Title: Sulfurtransferase (TST) in Oryctolagus cuniculus [G1TIC9]

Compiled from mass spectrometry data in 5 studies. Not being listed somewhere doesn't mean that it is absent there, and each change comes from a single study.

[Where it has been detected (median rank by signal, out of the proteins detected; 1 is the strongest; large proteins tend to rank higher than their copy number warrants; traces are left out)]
liver [no. 87 of 800 (3 studies, 75 to 140)]
liver (Oryctolagus cuniculus with Rabbit haemorrhagic disease virus) [no. 120 of 1200 (1 study)]
heart left ventricle [no. 530 of 4300 (1 study)]

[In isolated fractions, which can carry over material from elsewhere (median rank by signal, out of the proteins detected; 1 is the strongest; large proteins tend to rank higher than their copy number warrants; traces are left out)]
brain, extracellular vesicles [no. 360 of 1600 (1 study)]